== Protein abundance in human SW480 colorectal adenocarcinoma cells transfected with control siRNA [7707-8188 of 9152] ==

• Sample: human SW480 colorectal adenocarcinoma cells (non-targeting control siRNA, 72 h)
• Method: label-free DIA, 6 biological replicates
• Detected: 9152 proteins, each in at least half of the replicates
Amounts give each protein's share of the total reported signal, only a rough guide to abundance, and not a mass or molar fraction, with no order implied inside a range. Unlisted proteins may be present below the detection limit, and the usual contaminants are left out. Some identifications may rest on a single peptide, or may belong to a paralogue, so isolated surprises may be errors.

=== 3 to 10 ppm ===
• AADAT (Kynurenine/alpha-aminoadipate aminotransferase, mitochondrial)
• ABCC10 (ATP-binding cassette sub-family C member 10)
• ABHD5 (1-acylglycerol-3-phosphate O-acyltransferase ABHD5)
• ABL1 (Tyrosine-protein kinase ABL1)
• ABLIM2 (Actin-binding LIM protein 2)
• ACE (Angiotensin-converting enzyme)
• ACTMAP (Actin maturation protease)
• ACY3 (N-acyl-aromatic-L-amino acid amidohydrolase (carboxylate-forming))
• ADAM22 (Disintegrin and metalloproteinase domain-containing protein 22)
• ADCK2 (Uncharacterized aarF domain-containing protein kinase 2)
• ADCK5 (Uncharacterized aarF domain-containing protein kinase 5)
• ADGRG2 (Adhesion G-protein coupled receptor G2)
• AKT3 (RAC-gamma serine/threonine-protein kinase)
• ALDH1L1 (Cytosolic 10-formyltetrahydrofolate dehydrogenase)
• AMACR (Alpha-methylacyl-CoA racemase)
• ANKEF1 (Ankyrin repeat and EF-hand domain-containing protein 1)
• ANKRD11 (Ankyrin repeat domain-containing protein 11)
• ANKRD50 (Ankyrin repeat domain-containing protein 50)
• ANKS6 (Ankyrin repeat and SAM domain-containing protein 6)
• ANXA10 (Annexin A10)
• AP1S3 (AP-1 complex subunit sigma-3)
• AP5M1 (AP-5 complex subunit mu-1)
• ARHGAP11A (Rho GTPase-activating protein 11A)
• ARHGAP21 (Rho GTPase-activating protein 21)
• ARHGAP31 (Rho GTPase-activating protein 31)
• ARID5B (AT-rich interactive domain-containing protein 5B)
• ARMC7 (Armadillo repeat-containing protein 7)
• ARSB (Arylsulfatase B)
• ATP2A3 (Sarcoplasmic/endoplasmic reticulum calcium ATPase 3)
• ATP7B (Copper-transporting ATPase 2)
• ATXN7L1 (Ataxin-7-like protein 1)
• B4GALT4 (Beta-1,4-galactosyltransferase 4)
• B9D1 (B9 domain-containing protein 1)
• BACE2 (Beta-secretase 2)
• BAK1 (Bcl-2 homologous antagonist/killer)
• BANP (Protein BANP)
• BHLHE40 (Class E basic helix-loop-helix protein 40)
• BMAL2 (Basic helix-loop-helix ARNT-like protein 2)
• BNIP3L (BCL2/adenovirus E1B 19 kDa protein-interacting protein 3-like)
• BTG3 (Protein BTG3)
• C11orf96 (Uncharacterized protein C11orf96)
• C18orf21 (UPF0711 protein C18orf21)
• C19orf12 (Protein C19orf12)
• C2CD4C (C2 calcium-dependent domain-containing protein 4C)
• C2orf76 (UPF0538 protein C2orf76)
• C6orf136 (Uncharacterized protein C6orf136)
• C8orf76 (Uncharacterized protein C8orf76)
• C9orf72 (Guanine nucleotide exchange factor C9orf72)
• CACNB2 (Voltage-dependent L-type calcium channel subunit beta-2)
• CALHM2 (Calcium homeostasis modulator protein 2)
• CAMKMT (Calmodulin-lysine N-methyltransferase)
• CAPN6 (Calpain-6)
• CAV1 (Caveolin-1)
• CBX6 (Chromobox protein homolog 6)
• CCDC102A (Coiled-coil domain-containing protein 102A)
• CCDC126 (Coiled-coil domain-containing protein 126)
• CCDC138 (Coiled-coil domain-containing protein 138)
• CCT6B (T-complex protein 1 subunit zeta-2)
• CDK18 (Cyclin-dependent kinase 18)
• CDKN2B (Cyclin-dependent kinase 4 inhibitor B)
• CDPF1 (Cysteine-rich DPF motif domain-containing protein 1)
• CDR2 (Cerebellar degeneration-related protein 2)
• CDX2 (Homeobox protein CDX-2)
• CENPK (Centromere protein K)
• CENPP (Centromere protein P)
• CEP135 (Centrosomal protein of 135 kDa)
• CEP164 (Centrosomal protein of 164 kDa)
• CEP295 (Centrosomal protein of 295 kDa)
• CEP63 (Centrosomal protein of 63 kDa)
• CFAP418 (Cilia- and flagella-associated protein 418)
• CHKB (Choline/ethanolamine kinase)
• CHPT1 (Cholinephosphotransferase 1)
• CHSY1 (Chondroitin sulfate synthase 1)
• CIB1 (Calcium and integrin-binding protein 1)
• CINP (Cyclin-dependent kinase 2-interacting protein)
• CISD3 (CDGSH iron-sulfur domain-containing protein 3, mitochondrial)
• CLGN (Calmegin)
• CLK2 (Dual specificity protein kinase CLK2)
• CLSTN1 (Calsyntenin-1)
• CLUAP1 (Clusterin-associated protein 1)
• CNKSR1 (Connector enhancer of kinase suppressor of ras 1)
• COA5 (Cytochrome c oxidase assembly factor 5)
• CPNE2 (Copine-2)
• CRIM1 (Cysteine-rich motor neuron 1 protein)
• CST6 (Cystatin-M)
• CTC1 (CST complex subunit CTC1)
• CUL9 (Cullin-9)
• CXCR4 (C-X-C chemokine receptor type 4)
• CXXC1 (CXXC-type zinc finger protein 1)
• CYB561 (Transmembrane ascorbate-dependent reductase CYB561)
• CYP27B1 (25-hydroxyvitamin D-1 alpha hydroxylase, mitochondrial)
• CYREN (Cell cycle regulator of non-homologous end joining)
• DALRD3 (DALR anticodon-binding domain-containing protein 3)
• DCAF4 (DDB1- and CUL4-associated factor 4)
• DENND2B (DENN domain-containing protein 2B)
• DENND4B (DENN domain-containing protein 4B)
• DEPDC1 (DEP domain-containing protein 1A)
• DEPDC5 (GATOR1 complex protein DEPDC5)
• DESI2 (Deubiquitinase DESI2)
• DGAT1 (Diacylglycerol O-acyltransferase 1)
• DLX1 (Homeobox protein DLX-1)
• DLX6 (Homeobox protein DLX-6)
• DMKN (Dermokine)
• DMWD (Dystrophia myotonica WD repeat-containing protein)
• DNAH1 (Dynein axonemal heavy chain 1)
• DNAJC14 (DnaJ homolog subfamily C member 14)
• DNAJC30 (DnaJ homolog subfamily C member 30, mitochondrial)
• DOCK10 (Dedicator of cytokinesis protein 10)
• DPH6 (Diphthine--ammonia ligase)
• DPH7 (Diphthine methyltransferase)
• DPY19L3 (Protein C-mannosyl-transferase DPY19L3)
• DROSHA (Ribonuclease 3)
• DUS4L (tRNA-dihydrouridine(20a/20b) synthase [NAD(P)+]-like)
• DXO (Decapping and exoribonuclease protein)
• DYNC2I2 (Cytoplasmic dynein 2 intermediate chain 2)
• EGFL7 (Epidermal growth factor-like protein 7)
• EID2 (EP300-interacting inhibitor of differentiation 2)
• EIF2AK3 (Eukaryotic translation initiation factor 2-alpha kinase 3)
• EOLA1/EOLA2 (Protein EOLA1)
• EPC2 (Enhancer of polycomb homolog 2)
• EPOP (Elongin BC and Polycomb repressive complex 2-associated protein)
• ERCC6L2 (DNA excision repair protein ERCC-6-like 2)
• ERICH1 (Glutamate-rich protein 1)
• ERICH5 (Glutamate-rich protein 5)
• ERN1 (Serine/threonine-protein kinase/endoribonuclease IRE1)
• ESCO1 (N-acetyltransferase ESCO1)
• ETFDH (Electron transfer flavoprotein-ubiquinone oxidoreductase, mitochondrial)
• EXO1 (Exonuclease 1)
• EXT1 (Exostosin-1)
• EZH1 (Histone-lysine N-methyltransferase EZH1)
• F13A1 (Coagulation factor XIII A chain)
• FAAP20 (Fanconi anemia core complex-associated protein 20)
• FADS3 (Fatty acid desaturase 3)
• FAHD2B (Oxaloacetate tautomerase FAHD2B, mitochondrial)
• FAM110A (Protein FAM110A)
• FAM199X (Protein FAM199X)
• FAM210B (Protein FAM210B, mitochondrial)
• FAM219A (Protein FAM219A)
• FAM53C (Protein FAM53C)
• FBXL14 (F-box/LRR-repeat protein 14)
• FBXL17 (F-box/LRR-repeat protein 17)
• FBXO17 (F-box only protein 17)
• FBXO4 (F-box only protein 4)
• FBXO6 (F-box only protein 6)
• FBXW2 (F-box/WD repeat-containing protein 2)
• FBXW9 (F-box/WD repeat-containing protein 9)
• FCSK (L-fucose kinase)
• FER (Tyrosine-protein kinase Fer)
• FKBP1B (Peptidyl-prolyl cis-trans isomerase FKBP1B)
• FKBPL (FK506-binding protein-like)
• FKRP (Ribitol 5-phosphate transferase FKRP)
• FLVCR1 (Choline/ethanolamine transporter FLVCR1)
• FOXO3 (Forkhead box protein O3)
• FOXP4 (Forkhead box protein P4)
• FPGT (Fucose-1-phosphate guanylyltransferase)
• FRMD6 (FERM domain-containing protein 6)
• GAL (Galanin peptides)
• GALNT1 (Polypeptide N-acetylgalactosaminyltransferase 1)
• GATA2 (Endothelial transcription factor GATA-2)
• GJC1 (Gap junction gamma-1 protein)
• GNPTAB (N-acetylglucosamine-1-phosphotransferase subunits alpha/beta)
• GNPTG (N-acetylglucosamine-1-phosphotransferase subunit gamma)
• GPBP1 (Vasculin)
• GRAMD2B (GRAM domain-containing protein 2B)
• GSE1 (Genetic suppressor element 1)
• GTF2IRD1 (General transcription factor II-I repeat domain-containing protein 1)
• GTPBP2 (GTP-binding protein 2)
• GUCD1 (Protein GUCD1)
• HERC5 (E3 ISG15--protein ligase HERC5)
• HIVEP2 (Transcription factor HIVEP2)
• HLA-DRA (HLA class II histocompatibility antigen, DR alpha chain)
• HMBOX1 (Homeobox-containing protein 1)
• HMGXB4 (HMG domain-containing protein 4)
• HNF1B (Hepatocyte nuclear factor 1-beta)
• HOMER3 (Homer protein homolog 3)
• HVCN1 (Voltage-gated hydrogen channel 1)
• HYAL2 (Hyaluronidase-2)
• HYCC2 (Hyccin 2)
• ICOSLG (ICOS ligand)
• IDNK (Probable gluconokinase)
• IL10RB (Interleukin-10 receptor subunit beta)
• IL1RAP (Interleukin-1 receptor accessory protein)
• IL4I1 (L-amino-acid oxidase)
• IPPK (Inositol-pentakisphosphate 2-kinase)
• ITGB8 (Integrin beta-8)
• ITPR1 (Inositol 1,4,5-trisphosphate-gated calcium channel ITPR1)
• ITPRIPL2 (Inositol 1,4,5-trisphosphate receptor-interacting protein-like 2)
• JADE1 (Protein Jade-1)
• JMJD4 (2-oxoglutarate and iron-dependent oxygenase JMJD4)
• JMY (Junction-mediating and -regulatory protein)
• JPH2 (Junctophilin-2)
• JUN (Transcription factor Jun)
• KANSL2 (KAT8 regulatory NSL complex subunit 2)
• KAT6A (Histone acetyltransferase KAT6A)
• KAT6B (Histone acetyltransferase KAT6B)
• KATNIP (Katanin-interacting protein)
• KBTBD7 (Kelch repeat and BTB domain-containing protein 7)
• KCTD18 (BTB/POZ domain-containing protein KCTD18)
• KCTD21 (BTB/POZ domain-containing protein KCTD21)
• KCTD3 (BTB/POZ domain-containing protein KCTD3)
• KCTD7 (BTB/POZ domain-containing protein KCTD7)
• KDM8 (Bifunctional peptidase and arginyl-hydroxylase JMJD5)
• KIF13A (Kinesin-like protein KIF13A)
• KIF7 (Kinesin-like protein KIF7)
• KLHL9 (Kelch-like protein 9)
• KMT5B (Histone-lysine N-methyltransferase KMT5B)
• L3HYPDH (Trans-3-hydroxy-L-proline dehydratase)
• LAMA4 (Laminin subunit alpha-4)
• LARGE2 (Xylosyl- and glucuronyltransferase LARGE2)
• LAT (Linker for activation of T-cells family member 1)
• LATS2 (Serine/threonine-protein kinase LATS2)
• LCMT2 (tRNA wybutosine-synthesizing protein 4)
• LCORL (Ligand-dependent nuclear receptor corepressor-like protein)
• LDB1 (LIM domain-binding protein 1)
• LIPT2 (Octanoyl-[acyl-carrier-protein]:protein N-octanoyltransferase LIPT2, mitochondrial)
• LMBRD2 (G-protein coupled receptor-associated protein LMBRD2)
• LOC122526780 (Uncharacterized protein)
• LPAR2 (Lysophosphatidic acid receptor 2)
• LRP1 (Prolow-density lipoprotein receptor-related protein 1)
• LRRC14 (Leucine-rich repeat-containing protein 14)
• LRRC28 (Leucine-rich repeat-containing protein 28)
• LRRC58 (Leucine-rich repeat-containing protein 58)
• LTBR (Tumor necrosis factor receptor superfamily member 3)
• LZTR1 (Leucine-zipper-like transcriptional regulator 1)
• MACC1 (Metastasis-associated in colon cancer protein 1)
• MAGEB6 (Melanoma-associated antigen B6)
• MAGEF1 (Melanoma-associated antigen F1)
• MAGI3 (Membrane-associated guanylate kinase, WW and PDZ domain-containing protein 3)
• MAML2 (Mastermind-like protein 2)
• MAP2K5 (Dual specificity mitogen-activated protein kinase kinase 5)
• MAP3K11 (Mitogen-activated protein kinase kinase kinase 11)
• MAP3K21 (Mitogen-activated protein kinase kinase kinase 21)
• MAST3 (Microtubule-associated serine/threonine-protein kinase 3)
• MBD1 (Methyl-CpG-binding domain protein 1)
• MBLAC1 (Metallo-beta-lactamase domain-containing protein 1)
• MCC (Colorectal mutant cancer protein)
• MCM8 (DNA helicase MCM8)
• MCM9 (DNA helicase MCM9)
• METTL18 (Histidine protein methyltransferase 1 homolog)
• METTL8 (tRNA N(3)-cytidine methyltransferase METTL8, mitochondrial)
• MEX3B (RNA-binding protein MEX3B)
• MFSD12 (Major facilitator superfamily domain-containing protein 12)
• MGAT3 (Beta-1,4-mannosyl-glycoprotein 4-beta-N-acetylglucosaminyltransferase)
• MGLL (Monoglyceride lipase)
• MICA (MHC class I polypeptide-related sequence A)
• MIEF1 (Mitochondrial dynamics protein MIEF1)
• MIER3 (Mesoderm induction early response protein 3)
• MIGA1 (Mitoguardin 1)
• MLX (Max-like protein X)
• MLXIP (MLX-interacting protein)
• MNT (Max-binding protein MNT)
• MORC4 (MORC family CW-type zinc finger protein 4)
• MSANTD3 (Myb/SANT-like DNA-binding domain-containing protein 3)
• MSLN (Mesothelin)
• MTF2 (Metal-response element-binding transcription factor 2)
• MTRFR (Mitochondrial translation release factor in rescue)
• MTURN (Maturin)
• MUC1 (Mucin-1)
• MYRF (Myelin regulatory factor)
• N4BP1 (NEDD4-binding protein 1)
• NATD1 (Protein NATD1)
• NAV1 (Neuron navigator 1)
• NBDY (Negative regulator of P-body association)
• NCALD (Neurocalcin-delta)
• NCR3LG1 (Natural cytotoxicity triggering receptor 3 ligand 1)
• NDEL1 (Nuclear distribution protein nudE-like 1)
• NDRG4 (Protein NDRG4)
• NEIL2 (Endonuclease 8-like 2)
• NFIX (Nuclear factor 1 X-type)
• NINJ1 (Ninjurin-1)
• NIPA1 (Magnesium transporter NIPA1)
• NKAPD1 (Uncharacterized protein NKAPD1)
• NR2F6 (Nuclear receptor subfamily 2 group F member 6)
• NRP1 (Neuropilin-1)
• NUDT12 (NAD-capped RNA hydrolase NUDT12)
• NUDT18 (8-oxo-dGDP phosphatase NUDT18)
• NUDT6 (Nucleoside diphosphate-linked moiety X motif 6)
• OAS1 (2'-5'-oligoadenylate synthase 1)
• ODF2 (Outer dense fiber protein 2)
• OGFOD2 (2-oxoglutarate and iron-dependent oxygenase domain-containing protein 2)
• OSCP1 (Protein OSCP1)
• PAG1 (Phosphoprotein associated with glycosphingolipid-enriched microdomains 1)
• PAQR7 (Membrane progestin receptor alpha)
• PARD6A (Partitioning defective 6 homolog alpha)
• PARP9 (Protein mono-ADP-ribosyltransferase PARP9)
• PCNX3 (Pecanex-like protein 3)
• PDSS1 (All trans-polyprenyl-diphosphate synthase PDSS1)
• PEX26 (Peroxisome assembly protein 26)
• PGAP2 (Acyltransferase PGAP2)
• PHF13 (PHD finger protein 13)
• PHF19 (PHD finger protein 19)
• PHF20 (PHD finger protein 20)
• PIGH (Phosphatidylinositol N-acetylglucosaminyltransferase subunit H)
• PIGM (GPI alpha-1,4-mannosyltransferase I, catalytic subunit)
• PIGP (Phosphatidylinositol N-acetylglucosaminyltransferase subunit P)
• PIP5K1C (Phosphatidylinositol 4-phosphate 5-kinase type-1 gamma)
• PLEKHA8 (Pleckstrin homology domain-containing family A member 8)
• PLPP6 (Polyisoprenoid diphosphate/phosphate phosphohydrolase PLPP6)
• PLTP (Phospholipid transfer protein)
• PLXNB1 (Plexin-B1)
• POLL (DNA polymerase lambda)
• POLM (DNA-directed DNA/RNA polymerase mu)
• PPP1R16A (Protein phosphatase 1 regulatory subunit 16A)
• PPP2R3A (Serine/threonine-protein phosphatase 2A regulatory subunit B'' subunit alpha)
• PPP4R4 (Serine/threonine-protein phosphatase 4 regulatory subunit 4)
• PRADC1 (Protease-associated domain-containing protein 1)
• PRDM11 (PR domain-containing protein 11)
• PRKAA2 (5'-AMP-activated protein kinase catalytic subunit alpha-2)
• PRR14 (Proline-rich protein 14)
• PRSS56 (Serine protease 56)
• PTEN (Phosphatidylinositol 3,4,5-trisphosphate 3-phosphatase and dual-specificity protein phosphatase PTEN)
• PTK6 (Protein-tyrosine kinase 6)
• PTOV1 (Prostate tumor-overexpressed gene 1 protein)
• RABL2B (Rab-like protein 2B)
• RBAK (RB-associated KRAB zinc finger protein)
• RBFA (Putative ribosome-binding factor A, mitochondrial)
• RBL2 (Retinoblastoma-like protein 2)
• RCAN3 (Calcipressin-3)
• RGL3 (Ral guanine nucleotide dissociation stimulator-like 3)
• RGPD1/RGPD2 (RANBP2-like and GRIP domain-containing protein 1)
• RILP (Rab-interacting lysosomal protein)
• RMDN2 (Regulator of microtubule dynamics protein 2)
• RNF13 (E3 ubiquitin-protein ligase RNF13)
• RNF138 (E3 ubiquitin-protein ligase RNF138)
• RNF141 (RING finger protein 141)
• RNF146 (E3 ubiquitin-protein ligase RNF146)
• RNF6 (E3 ubiquitin-protein ligase RNF6)
• ROGDI (Protein rogdi homolog)
• RTKN2 (Rhotekin-2)
• RTP3 (Receptor-transporting protein 3)
• SCAND1 (SCAN domain-containing protein 1)
• SCAPER (S phase cyclin A-associated protein in the endoplasmic reticulum)
• SCARA3 (Scavenger receptor class A member 3)
• SCNN1A (Epithelial sodium channel subunit alpha)
• SDHAF1 (Succinate dehydrogenase assembly factor 1, mitochondrial)
• SECISBP2 (Selenocysteine insertion sequence-binding protein 2)
• SECTM1 (Secreted and transmembrane protein 1)
• SELENOK (Selenoprotein K)
• SEMA3B (Semaphorin-3B)
• SENP8 (Sentrin-specific protease 8)
• SESN2 (Sestrin-2)
• SETD9 (SET domain-containing protein 9)
• SETMAR (Histone-lysine N-methyltransferase SETMAR)
• SFR1 (Swi5-dependent recombination DNA repair protein 1 homolog)
• SGO1 (Shugoshin 1)
• SGSH (N-sulphoglucosamine sulphohydrolase)
• SH2B3 (SH2B adapter protein 3)
• SH2D5 (SH2 domain-containing protein 5)
• SH3RF2 (E3 ubiquitin-protein ligase SH3RF2)
• SHISA2 (Protein shisa-2 homolog)
• SIKE1 (Suppressor of IKBKE 1)
• SLC18B1 (MFS-type transporter SLC18B1)
• SLC22A5 (Organic cation/carnitine transporter 2)
• SLC25A16 (Solute carrier family 25 member 16)
• SLC25A23 (Mitochondrial adenyl nucleotide antiporter SLC25A23)
• SLC25A33 (Solute carrier family 25 member 33)
• SLC25A37 (Mitoferrin-1)
• SLC25A38 (Mitochondrial glycine transporter)
• SLC25A44 (Solute carrier family 25 member 44)
• SLC26A6 (Solute carrier family 26 member 6)
• SLC2A6 (Solute carrier family 2, facilitated glucose transporter member 6)
• SLC35A1 (CMP-sialic acid transporter)
• SLC35A3 (UDP-N-acetylglucosamine transporter)
• SLC35B1 (Solute carrier family 35 member B1)
• SLC38A7 (Sodium-coupled neutral amino acid transporter 7)
• SLC39A6 (Zinc transporter ZIP6)
• SLC41A3 (Solute carrier family 41 member 3)
• SLC46A1 (Proton-coupled folate transporter)
• SLC50A1 (Sugar transporter SWEET1)
• SLC6A8 (Sodium- and chloride-dependent creatine transporter 1)
• SLC6A9 (Sodium- and chloride-dependent glycine transporter 1)
• SLC7A7 (Y+L amino acid transporter 1)
• SLC8B1 (Mitochondrial sodium/calcium exchanger protein)
• SMIM7 (Small integral membrane protein 7)
• SMIM8 (Small integral membrane protein 8)
• SMOX (Spermine oxidase)
• SNAP47 (Synaptosomal-associated protein 47)
• SNAPC2 (snRNA-activating protein complex subunit 2)
• SNAPC5 (snRNA-activating protein complex subunit 5)
• SNRK (SNF-related serine/threonine-protein kinase)
• SNRNP35 (U11/U12 small nuclear ribonucleoprotein 35 kDa protein)
• SNX7 (Sorting nexin-7)
• SOS2 (Son of sevenless homolog 2)
• SP6 (Transcription factor Sp6)
• SPIN3 (Spindlin-3)
• SPON1 (Spondin-1)
• SRF (Serum response factor)
• SS18L2 (SS18-like protein 2)
• SSH2 (Protein phosphatase Slingshot homolog 2)
• STK17B (Serine/threonine-protein kinase 17B)
• SUSD1 (Sushi domain-containing protein 1)
• TAB3 (TGF-beta-activated kinase 1 and MAP3K7-binding protein 3)
• TAF1A (TATA box-binding protein-associated factor RNA polymerase I subunit A)
• TAPBPL (Tapasin-related protein)
• TBX2 (T-box transcription factor TBX2)
• TCEANC2 (Transcription elongation factor A N-terminal and central domain-containing protein 2)
• TCF12 (Transcription factor 12)
• TCHP (Trichoplein keratin filament-binding protein)
• TENT4A (Terminal nucleotidyltransferase 4A)
• TERF1 (Telomeric repeat-binding factor 1)
• TESMIN (Tesmin)
• TIGD1 (Tigger transposable element-derived protein 1)
• TK2 (Thymidine kinase 2, mitochondrial)
• TLCD1 (TLC domain-containing protein 1)
• TM2D3 (TM2 domain-containing protein 3)
• TMCC1 (Transmembrane and coiled-coil domains protein 1)
• TMED3 (Transmembrane emp24 domain-containing protein 3)
• TMEM104 (Transmembrane protein 104)
• TMEM127 (Transmembrane protein 127)
• TMEM129 (E3 ubiquitin-protein ligase TM129)
• TMEM168 (Transmembrane protein 168)
• TMEM184A (Transmembrane protein 184A)
• TMEM186 (Transmembrane protein 186)
• TMEM39B (Transmembrane protein 39B)
• TMEM59 (Transmembrane protein 59)
• TMEM67 (Meckelin)
• TMEM9 (Proton-transporting V-type ATPase complex assembly regulator TMEM9)
• TMEM94 (Transmembrane protein 94)
• TNFAIP8L1 (Tumor necrosis factor alpha-induced protein 8-like protein 1)
• TNFRSF10D (Tumor necrosis factor receptor superfamily member 10D)
• TNNC1 (Troponin C, slow skeletal and cardiac muscles)
• TOPORS (E3 ubiquitin-protein ligase Topors)
• TPCN1 (Two pore channel protein 1)
• TPPP (Tubulin polymerization-promoting protein)
• TPST2 (Protein-tyrosine sulfotransferase 2)
• TRAF7 (E3 ubiquitin-protein ligase TRAF7)
• TRIM62 (E3 ubiquitin-protein ligase TRIM62)
• TRIM7 (E3 ubiquitin-protein ligase TRIM7)
• TRMT44 (Probable tRNA (uracil-O(2)-)-methyltransferase)
• TSPAN5 (Tetraspanin-5)
• TTC38 (Tetratricopeptide repeat protein 38)
• TTC39A (Tetratricopeptide repeat protein 39A)
• TTC7B (Tetratricopeptide repeat protein 7B)
• TTLL5 (Tubulin polyglutamylase TTLL5)
• TTMP (TPA-induced transmembrane protein)
• TUFT1 (Tuftelin)
• TXNDC16 (Thioredoxin domain-containing protein 16)
• TYW3 (tRNA wybutosine-synthesizing protein 3 homolog)
• UBE3D (E3 ubiquitin-protein ligase E3D)
• UBN2 (Ubinuclein-2)
• UBXN2A (UBX domain-containing protein 2A)
• UMAD1 (UBAP1-MVB12-associated (UMA)-domain containing protein 1)
• UPF3A (Regulator of nonsense transcripts 3A)
• UQCC4 (Ubiquinol-cytochrome c reductase complex assembly factor 4)
• USP25 (Ubiquitin carboxyl-terminal hydrolase 25)
• USP37 (Ubiquitin carboxyl-terminal hydrolase 37)
• USP54 (Ubiquitin carboxyl-terminal hydrolase 54)
• USPL1 (SUMO-specific isopeptidase USPL1)
• VAMP4 (Vesicle-associated membrane protein 4)
• VGLL4 (Transcription cofactor vestigial-like protein 4)
• VHL (von Hippel-Lindau disease tumor suppressor)
• VIPR1 (Vasoactive intestinal polypeptide receptor 1)
• WDFY2 (WD repeat and FYVE domain-containing protein 2)
• WDR25 (WD repeat-containing protein 25)
• WDR53 (WD repeat-containing protein 53)
• WNT11 (Protein Wnt-11)
• XYLB (Xylulose kinase)
• ZBED5 (Zinc finger BED domain-containing protein 5)
• ZBTB1 (Zinc finger and BTB domain-containing protein 1)
• ZBTB11 (Zinc finger and BTB domain-containing protein 11)
• ZDHHC18 (Palmitoyltransferase ZDHHC18)
• ZDHHC23 (Palmitoyltransferase ZDHHC23)
• ZDHHC6 (Palmitoyltransferase ZDHHC6)
• ZFHX3 (Zinc finger homeobox protein 3)
• ZMYM5 (Zinc finger MYM-type protein 5)
• ZNF121 (Zinc finger protein 121)
• ZNF267 (Zinc finger protein 267)
• ZNF273 (Zinc finger protein 273)
• ZNF281 (Zinc finger protein 281)
• ZNF3 (Zinc finger protein 3)
• ZNF33B (Zinc finger protein 33B)
• ZNF45 (Zinc finger protein 45)
• ZNF483 (Zinc finger protein 483)
• ZNF581 (Zinc finger protein 581)
• ZNF587 (Zinc finger protein 587)
• ZNF608 (Zinc finger protein 608)
• ZNF611 (Zinc finger protein 611)
• ZNF689 (Zinc finger protein 689)
• ZNF770 (Zinc finger protein 770)
• ZNF791 (Zinc finger protein 791)
• ZNF8 (Zinc finger protein 8)
• ZSCAN25 (Zinc finger and SCAN domain-containing protein 25)